## Soluble proteome of Saccharomyces cerevisiae after a 37 °C heat shock and recovery, compared with unstressed cells

Baker's yeast grown at 25 °C was shifted to 37 °C for 30 minutes and then returned to 25 °C for an hour to recover. Lysates were split into soluble and insoluble material, and the soluble fraction was compared with that of cells kept at 25 °C. During the heat shock response, chaperones and stress-protective enzymes are induced while ribosome production is transiently repressed.

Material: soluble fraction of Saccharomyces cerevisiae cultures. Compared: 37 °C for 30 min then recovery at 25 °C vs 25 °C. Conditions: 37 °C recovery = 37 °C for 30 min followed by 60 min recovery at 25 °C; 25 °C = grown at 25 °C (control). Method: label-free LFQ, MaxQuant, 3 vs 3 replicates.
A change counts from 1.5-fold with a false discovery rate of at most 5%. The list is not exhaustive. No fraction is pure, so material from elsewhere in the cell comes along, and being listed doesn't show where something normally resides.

Of 2361 proteins tested, 141 were higher and 119 lower in “37 °C recovery” than in “25 °C”.

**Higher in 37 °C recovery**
gene,fold change,replicates agreeing,q
SSA4,1700×,3/3,7e-07
ERG9,88×,2/2,0.002
RTC3,45×,3/3,3e-06
SOL4,35×,3/3,0.003
HSP26,30×,3/3,3e-06
MSC1,20×,3/3,0.002
YNR034W-A,19×,3/3,0.004
ALD3,17×,3/3,0.0006
NNR2,15×,3/3,0.01
TFS1,13×,3/3,0.0006
GCY1,12×,3/3,0.0001
SSA3,11×,3/3,0.04
GDB1,9.9×,3/3,0.001
RSC1,9.5×,3/3,0.02
YPK2,9.5×,2/2,0.02
YIP3,9.3×,3/3,0.03
TSL1,9.3×,3/3,3e-05
YGR250C,8.8×,3/3,0.007
HSP42,7.8×,3/3,7e-05
PGM2,7.3×,3/3,6e-06
PMT1,7.1×,3/3,0.03
RNA14,6.9×,3/3,0.003
TAF6,6.6×,3/3,0.05
YBR085C-A,5.8×,3/3,0.01
YMR196W,5.6×,3/3,0.001
GAD1,5.6×,3/3,0.0002
MPM1,5.4×,3/3,0.006
HSP78,5.1×,3/3,3e-05
SGT1,5×,3/3,0.009
HSP104,4.9×,3/3,8e-06
HSP82,4.6×,3/3,0.0007
LAA1,4.3×,3/3,0.03
SWH1,4×,3/3,0.02
GPH1,3.9×,3/3,5e-05
"DUR1,2",3.8×,3/3,0.02
CAK1,3.8×,3/3,0.03
PYC1,3.7×,3/3,0.001
NUT1,3.6×,3/3,0.05
GSY2,3.5×,3/3,0.0008
PTA1,3.5×,3/3,0.05
SSE2,3.4×,3/3,0.0001
YMR090W,3.4×,3/3,0.02
DSE4,3.4×,3/3,0.02
TFA2,3.3×,3/3,0.05
DCS2,3.2×,3/3,0.006
ARO10,3.1×,3/3,0.003
PHO81,3.1×,3/3,0.003
HXK1,3×,3/3,0.0006
RGI1,3×,3/3,0.004
GPM2,3×,3/3,0.005
SIN3,2.9×,3/3,0.01
NTH1,2.9×,3/3,0.001
PET10,2.8×,3/3,0.01
YLR460C,2.8×,3/3,0.007
CHA1,2.8×,3/3,0.001
UGP1,2.8×,3/3,0.002
TPS2,2.8×,3/3,0.01
ARG8,2.7×,3/3,0.04
MKT1,2.7×,3/3,0.01
GOR1,2.6×,3/3,0.03
UBC8,2.6×,3/3,0.03
AHA1,2.6×,3/3,0.007
OXR1,2.6×,3/3,0.04
TPS1,2.5×,3/3,0.0006
SDS24,2.5×,3/3,0.006
CPR6,2.5×,3/3,0.003
GDH2,2.4×,3/3,0.03
PAP2,2.4×,3/3,0.05
URA2,2.4×,3/3,0.002
ARC35,2.3×,3/3,0.02
SOL1,2.3×,3/3,0.008
PDR16,2.3×,3/3,0.03
BDH1,2.3×,3/3,0.007
MYO1,2.3×,3/3,0.02
ARP2,2.2×,3/3,0.03
GYP5,2.2×,3/3,0.03
GRE3,2.2×,3/3,0.004
AIM17,2.2×,3/3,0.006
POL3,2.2×,3/3,0.02
MCM2,2.2×,3/3,0.03
STR2,2.2×,3/3,0.05
GLK1,2.2×,3/3,0.0006
ACC1,2.2×,3/3,0.02
UFD2,2.2×,3/3,0.05
ECM29,2.1×,3/3,0.05
TDH1,2.1×,3/3,0.006
LAG1,2.1×,3/3,0.03
ARO9,2.1×,3/3,0.01
PRX1,2.1×,3/3,0.02
SSA1,2.1×,3/3,0.003
YNL040W,2.1×,3/3,0.04
MDN1,2×,3/3,0.01
RIX7,2×,3/3,0.02
OPI10,2×,3/3,0.04
PYK2,2×,3/3,0.02
YAP1,2×,3/3,0.04
SIS1,2×,3/3,0.007
CHC1,2×,3/3,0.006
APE1,2×,3/3,0.007
YPK1,2×,3/3,0.02
COG3,2×,3/3,0.05
RQC2,1.9×,3/3,0.03
GCN1,1.9×,3/3,0.02
PSK1,1.9×,3/3,0.05
NNR1,1.9×,3/3,0.02
YPI1,1.9×,3/3,0.03
ALD4,1.9×,3/3,0.002
ALD2,1.9×,3/3,0.01
CKB1,1.9×,3/3,0.03
CIT1,1.9×,3/3,0.02
RPT3,1.8×,3/3,0.03
MYO3,1.8×,3/3,0.03
ZTA1,1.8×,3/3,0.04
UGA1,1.8×,3/3,0.04
APD1,1.8×,3/3,0.05
IDH1,1.8×,3/3,0.003
VIP1,1.8×,3/3,0.04
DCS1,1.8×,3/3,0.01
HSP31,1.8×,3/3,0.02
GLC3,1.8×,3/3,0.04
PRS3,1.7×,3/3,0.01
TPS3,1.7×,3/3,0.04
SRV2,1.7×,3/3,0.02
MCM6,1.7×,3/3,0.05
RIB5,1.7×,3/3,0.03
HSC82,1.7×,3/3,0.01
ARO1,1.7×,3/3,0.01
BCY1,1.7×,3/3,0.02
ISW1,1.7×,3/3,0.04
GPP2,1.7×,3/3,0.03
HSP60,1.6×,3/3,0.01
RPO21,1.6×,3/3,0.03
GPD1,1.6×,3/3,0.02
DNM1,1.6×,3/3,0.05
TCP1,1.6×,3/3,0.02
FAS1,1.6×,3/3,0.04
AFG2,1.6×,3/3,0.04
TPA1,1.5×,3/3,0.02
DAK1,1.5×,3/3,0.02
CCT4,1.5×,3/3,0.03
FAS2,1.5×,3/3,0.04

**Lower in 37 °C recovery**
gene,fold change,replicates agreeing,q
PHO86,30×,3/3,0.04
GCN2,16×,3/3,0.005
SPF1,6.8×,3/3,0.03
YKL063C,6.6×,3/3,0.02
RPL4B,5.5×,3/3,0.004
RPS25A/RPS25B,5×,3/3,0.007
TSR2,5×,3/3,0.01
SNU66,4.9×,3/3,0.02
NOT3,4.3×,3/3,0.02
PIR1,3.9×,3/3,0.02
JJJ3,3.7×,3/3,0.006
YER034W,3.6×,2/2,0.04
RNH70,3.4×,3/3,0.006
SEG1,3.4×,3/3,0.03
BOL3,3.3×,2/2,0.05
RPL14A,3.3×,3/3,0.0003
RPS20,3.2×,3/3,0.004
COX6,3.2×,3/3,0.02
RPL22A,3.1×,3/3,0.005
TMA16,3.1×,3/3,0.01
NHP10,3×,2/2,0.04
CPR3,3×,3/3,0.01
RPS16B/RPS16A,3×,3/3,0.003
RPS10B/RPS10A,2.9×,3/3,0.001
RPS18B/RPS18A,2.8×,3/3,0.004
RPL17B,2.8×,3/3,0.0007
RPL1B/RPL1A,2.7×,3/3,0.009
MRPL13,2.7×,3/3,0.05
PHO11,2.7×,3/3,0.009
BFR1,2.7×,3/3,0.006
ZEO1,2.7×,3/3,0.03
RPS24B/RPS24A,2.7×,3/3,0.002
RPL34A/RPL34B,2.7×,3/3,0.03
NCP1,2.6×,3/3,0.006
ATP3,2.5×,3/3,0.04
RPL36A/RPL36B,2.5×,3/3,0.01
ASK1,2.5×,3/3,0.03
RPL13B/RPL13A,2.5×,3/3,0.02
RPS13,2.5×,3/3,0.02
RPL23B/RPL23A,2.5×,3/3,0.002
RPL16B,2.5×,3/3,0.003
RPL20B/RPL20A,2.5×,3/3,0.009
CDC8,2.4×,3/3,0.02
REX4,2.4×,3/3,0.02
RPS9B,2.4×,3/3,0.01
RPS7B,2.4×,3/3,0.003
RLP7,2.3×,3/3,0.02
EGD1,2.3×,3/3,0.009
RPL12B/RPL12A,2.3×,3/3,0.001
RPL35B/RPL35A,2.3×,3/3,0.003
ABF1,2.3×,3/3,0.03
RPS6B/RPS6A,2.3×,3/3,0.006
MCX1,2.3×,3/3,0.01
RPL6B,2.2×,3/3,0.03
PLP2,2.2×,3/3,0.02
RPL25,2.2×,3/3,0.01
BRX1,2.2×,3/3,0.02
ALB1,2.2×,3/3,0.04
RPL24A,2.2×,3/3,0.02
RPS4B/RPS4A,2.1×,3/3,0.02
BMH2,2.1×,3/3,0.03
BGL2,2.1×,3/3,0.02
TY1B-BL,2.1×,3/3,0.03
WWM1,2.1×,3/3,0.03
DEF1,2.1×,3/3,0.04
RPL31A,2×,3/3,0.01
DSK2,2×,3/3,0.01
RPL11B/RPL11A,2×,3/3,0.01
SAS10,2×,3/3,0.03
STM1,2×,3/3,0.005
RPS22B/RPS22A,2×,3/3,0.03
EFB1,2×,3/3,0.05
EBP2,2×,3/3,0.02
THO1,1.9×,3/3,0.03
LSM12,1.9×,3/3,0.05
RPL38,1.9×,3/3,0.02
HSP150,1.9×,3/3,0.03
RPL28,1.9×,3/3,0.03
RPL8B,1.9×,3/3,0.03
RPL43B/RPL43A,1.9×,3/3,0.03
RPL30,1.8×,3/3,0.04
EFM4,1.8×,3/3,0.04
RPS26B/RPS26A,1.8×,3/3,0.03
RPL9A,1.8×,3/3,0.009
ASC1,1.8×,3/3,0.003
RPL7B/RPL7A,1.8×,3/3,0.03
RPB5,1.8×,3/3,0.02
RPL27B/RPL27A,1.8×,3/3,0.02
UTP4,1.8×,3/3,0.05
MRT4,1.8×,3/3,0.02
RPS1A,1.8×,3/3,0.03
RPL3,1.7×,3/3,0.03
RPS3,1.7×,3/3,0.02
HHF1,1.7×,3/3,0.02
RPL32,1.7×,3/3,0.05
TOS1,1.7×,3/3,0.03
RPL21A,1.7×,3/3,0.05
LHP1,1.7×,3/3,0.05
RPS7A,1.7×,3/3,0.02
RPS5,1.7×,3/3,0.005
RPL16A,1.7×,3/3,0.01
RPE1,1.7×,3/3,0.03
CDC33,1.7×,3/3,0.05
RPS1B,1.6×,3/3,0.02
TIF34,1.6×,3/3,0.04
RPL4A,1.6×,3/3,0.01
ABP140,1.6×,3/3,0.02
HAM1,1.6×,3/3,0.05
FET3,1.6×,3/3,0.04
RPL2B/RPL2A,1.6×,3/3,0.01
TMA46,1.6×,3/3,0.05
SGT2,1.6×,3/3,0.02
PRE7,1.5×,3/3,0.03
RPL10,1.5×,3/3,0.04
ADO1,1.5×,3/3,0.02
RPS11B/RPS11A,1.5×,3/3,0.04
TUM1,1.5×,3/3,0.03
URA1,1.5×,3/3,0.02
SSB2,1.5×,3/3,0.02

After recovery the soluble fraction still carries high levels of heat-inducible chaperones (SSA4, SSA3, HSP26, HSP42, HSP78) and stress-metabolism proteins such as TSL1, GDB1, PGM2 and ALD3. Many cytosolic ribosomal proteins are lower. Because this is the soluble fraction, a change can reflect altered solubility as well as altered amount.